**Uncharacterized protein (BAG3) in Gallus gallus**

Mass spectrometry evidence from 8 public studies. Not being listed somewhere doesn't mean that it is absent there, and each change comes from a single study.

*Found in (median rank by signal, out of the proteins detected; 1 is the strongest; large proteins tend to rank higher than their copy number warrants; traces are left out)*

- breast muscle [#250 of 1300 (1 study)]
- midbrain [#860 of 5800 (1 study)]
- skeletal muscle [#490 of 1000 (1 study)]
- bursa of Fabricius (Gallus gallus with Reticuloendotheliosis virus) [#1700 of 5600 (1 study)]
- embryonic fibroblasts [#1400 of 2300 (1 study)]
- chondrogenic micromass culture [#3100 of 5900 (1 study)]

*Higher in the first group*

- chondrogenic micromass cultures from chicken embryonic limb bud chondroprogenitor cells; day 15 vs day 1 of chondrogenic culture: 2.5-fold (n=3)

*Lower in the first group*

- chondrogenic micromass cultures from chicken embryonic limb bud chondroprogenitor cells; day 6 vs day 1 of chondrogenic culture: 2.2-fold (n=3)

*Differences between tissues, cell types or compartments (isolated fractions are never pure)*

- Gallus gallus embryo cells; migrasomes (collagen) vs cell body: 1.7-fold lower (n=3)
- Gallus gallus embryo cells; migrasomes (trypsin) vs cell body: 1.7-fold lower (n=2)

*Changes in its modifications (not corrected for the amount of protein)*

- S274+S278 phosphorylation (F1NY41): chicken embryos (blastoderm); 4 h incubation at 37.8 °C vs diapause: 1.7-fold lower (n=3)